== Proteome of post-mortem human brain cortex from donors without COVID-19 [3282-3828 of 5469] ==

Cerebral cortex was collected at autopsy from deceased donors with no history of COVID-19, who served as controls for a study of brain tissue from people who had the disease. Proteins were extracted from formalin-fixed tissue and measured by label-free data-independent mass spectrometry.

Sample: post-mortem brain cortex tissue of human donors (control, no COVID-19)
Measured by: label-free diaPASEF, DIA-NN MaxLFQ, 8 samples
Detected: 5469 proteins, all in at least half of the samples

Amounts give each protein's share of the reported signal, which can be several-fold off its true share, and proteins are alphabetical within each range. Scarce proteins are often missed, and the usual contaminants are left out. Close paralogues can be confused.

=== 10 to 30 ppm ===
AAMP; ABCB1; ABCF3; ABHD6; ACADS; ACHE; ACSS2; ACTA1; ADA; ADAR; ADCY2; ADCY5; ADCY8; ADGRG1; AGAP1; AGPAT4; AHSG; AKAP10; AKT1; ALDH1A2; ANKMY2; ANKS1A; ANO10; AP1G2; AP3S1; APBA2; APCS.
APLP2; ARAP1; ARFGEF1; ARFIP1; ARGLU1; ARHGAP21; ARHGEF12; ARMC8; ARPC1B; ARSA; ARSB; ASB6; ATG9A; ATL2; ATP13A1; ATP5MJ; AZGP1; B3GAT3; BABAM2; BAG2; BAG5; BCAP29; BCAS3; BCKDK; BCL2L1; BCL2L13; BCR.
BGN; BNIP1; BPNT2; BRSK1; BST1; BTBD8; C1orf198; C1QL3; C1S; C2CD4C; C5; C8orf82; CA11; CACNA1B; CACNG8; CADPS2; CAND2; CAPRIN1; CASTOR2; CCDC136; CCDC175; CCDC25; CCDC51; CCM2; CD151; CDH10; CDH11.
CDK14; CDKL5; CDS1; CENPV; CEP41; CETN2; CFB; CHCHD4; CHN1; CIAPIN1; CKM; CLCN7; CLEC3B; CLSTN3; CMPK2; CNNM1; CNNM2; CNR1; CNTN5; COG3; COL14A1; COL6A5; COPG2; COQ3; COX20; CPNE8; CPT1C.
CRABP1; CRPPA; CRYZL1; CSNK1G1/CSNK1G3; CTBP2; CTNNA1; CTNNBL1; CTSC; CTSG; CXADR; CYBB; CYGB; CYSTM1; DAB2IP; DAGLA; DAGLB; DCK; DDRGK1; DDX23; DDX46; DEGS1; DERA; DGKG; DHCR7; DHODH; DHX29; DIP2C.
DKC1; DMWD; DNAJC13; DNAJC30; DNAJC8; DOCK10; DRG1; DRG2; ECPAS; EDC4; EFHD1; EFL1; EIF2B3; EIF6; ELMO2; EMC2; EMC3; EMC8; EML1; EPHB6; EXOC6B; EXOSC4; F2; FAAH; FAM120A; FAM171A1; FAM234B.
FBXL18; FBXL20; FDFT1; FGF2; FGFR1OP2; FHIP2A; FKBP15; FLAD1; FOXK1; FRY; G3BP1; GAA; GALNT11; GBF1; GCAT; GCLM; GCN1; GEMIN5; GFPT1; GGT5; GIMAP4; GLMN; GLRX3; GLRX5; GNA12; GNAL; GNG5.
GOLT1B; GOPC; GORASP2; GPRC5B; GRIA4; GRIN2A; GRM1; GRSF1; GTPBP1; GUCY1A1; HBG2; HCFC1; HDAC6; HECTD1; HK3; HLCS; HM13; HMGCS1; HNRNPUL1; HOOK3; HSPA13; HYI; HYPK; ICAM1; IDI1; IDS; IFIT1.
IFT27; IGKV3D-20/IGKV3-20; IGLL5; ILKAP; IMPACT; IP6K1; IQSEC3; IRS2; ISCU; ITGA2; ITGB4; KALRN; KCMF1; KCNA4; KCNAB1; KCNMA1; KHDRBS3; KIFAP3; KIFBP; KLHL22; KLK6; LACTB; LAMTOR2; LCLAT1; LETMD1; LIMK1; LMO7.
LONRF2; LRFN3; LRIG1; LRRC10B; LRRC7; LYN; LYRM7; LYSMD1; MAP2K6; MAP4K3; MAP7D2; MARCKSL1; MARK4; MBOAT2; MEGF8; MFGE8; MIA3; MICU1; MLC1; MOB2; MOSPD2; MPDZ; MPO; MPRIP; MPZL1; MRPL11; MRPL13.
MRPL15; MRPL24; MRPL4; MRPL50; MRPL53; MRPL9; MRPS16; MRPS22; MRPS24; MRPS26; MRPS9; MRTFB; MSI2; MTAP; MTARC1; MTHFD1L; MTIF3; MTMR4; MTRES1; MVB12B; MYBBP1A; MYCBP2; MYDGF; MYH3; MYO1C; NAA10; NAA16/NAA15.
NAA20; NAA25; NARS2; NASP; NAT8L; NBAS; NCOA7; NEBL; NEDD4; NELL2; NES; NHLRC2; NLGN3; NPEPL1; NPTX2; NSUN2; NT5C1A; NTRK2; NUP160; NUP210; NUP98; OGFRL1; OGN; OPHN1; OPLAH; OSBPL2; OSBPL9.
P2RY12; PALM2AKAP2; PARD6A; PARG; PBRM1; PCDH19; PCSK2; PDCL; PDCL3; PDE1C; PDE4D; PDZD8; PELO; PEX14; PEX5; PGM5; PGS1; PHYHD1; PIGK; PIGS; PIGT; PIH1D1; PIK3R4; PITPNM3; PKN1; PLCH2; PLEKHA1.
PLEKHA2; PLEKHA6; PLG; PLXDC2; PLXNA3/PLXNA1; PNCK; PNMA1; PNMA8B; PNN; POLDIP2; POLR2B; PPP1R3F; PPP2R2C; PREB; PREX1; PRKAA2; PRKCD; PRPF6; PSD; PSD2; PSMB10; PSMB9; PTBP1; PTMS; PTPRC; PTPRT; PURG.
PYCR3; PYGL; RAB24; RAB3B; RAB3D; RAB6D/RAB6C; RAB9B; RABGEF1; RALBP1; RALGAPA1; RASGRF2; RBBP9; RBKS; RBM12; RBM3; RBMXL1; RBSN; RCAN1; RCC2; RGS17; RGS20; RILPL1; RIMBP2; RIMS2; RIMS3; RIPOR1; RMC1.
RNF141; RNF170; RNF20; ROBO2; RPIA; RPRD1B; RPS15; RPS29; RPS6KA2; RPS6KA3; RRBP1; RRM2B; RTN4R; RYR1/RYR2; S100A10; SACS; SAE1; SAFB; SARNP; SCD5; SCN1A; SCN8A; SCRIB; SCRN3; SCYL2; SDHAF4; SEC14L4.
SEC24B; SEH1L; SEMA7A; SEPTIN10; SERAC1; SERPINE2; SEZ6L; SF1; SF3A1; SF3A3; SF3B2; SFXN4; SGTB; SHANK1; SHOC2; SIAH1; SIK3; SLC25A40; SLC2A13; SLC4A3; SLC4A8; SLC7A14; SLC9A1; SLITRK5; SMAP2; SMARCA2; SMU1.
SNAP47; SNPH; SNRPB2; SNRPF; SNX17; SNX24; SNX9; SPAG9; SPECC1; SPON1; SRP68; SRPRB; SRR; SRRT; SRSF6; STRADA; STRBP; STRIP1; STRN3; STX17; SUMF2; SUMO3; SYAP1; SYDE2; SYNE2; TAMM41; TAOK2.
TAP2; TAPBP; TARDBP; TATDN1; TBC1D10B; TBC1D13; TBC1D15; TBCEL; TBXAS1; TCF25; TEX2; TIAL1; TIMM8B; TMED8; TMEM121B; TMEM132A; TMEM263; TMEM70; TMEM9B; TMX2; TNPO2; TOMM7; TP53RK; TPGS1; TPM2; TPR; TRAPPC10.
TRAPPC9; TRHDE; TTBK1; TTC9B; TTC9C; TTL; TTPAL; U2SURP; UAP1; UAP1L1; UBE2A; UBE2Q1; UBE3C; UBR3; UBXN2B; ULK3; UPF2; USP10; USP47; VMA21; VPS28; VPS35L; VPS37C; VPS41; VPS8; WASH3P/WASH2P; WDFY3.
WDR26; YME1L1; YOD1; YTHDF1; ZC3HAV1; ZFYVE21; ZPR1.